== Rattus norvegicus Rbfox1 RNA binding protein fox-1 homolog 1 ==

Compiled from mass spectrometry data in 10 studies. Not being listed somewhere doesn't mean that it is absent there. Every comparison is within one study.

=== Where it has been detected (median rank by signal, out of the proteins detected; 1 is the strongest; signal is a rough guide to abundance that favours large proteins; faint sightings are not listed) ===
bone marrow mesenchymal stromal cells [rank 2000 of 7300 (1 study)]
hippocampus [rank 2600 of 6400 (4 studies, 1700 to 5000)]
brain [rank 2000 of 3900 (3 studies, 2000 to 4100)]
frontal cortex [rank 3200 of 6700 (1 study)]
medial amygdala [rank 3100 of 4500 (1 study)]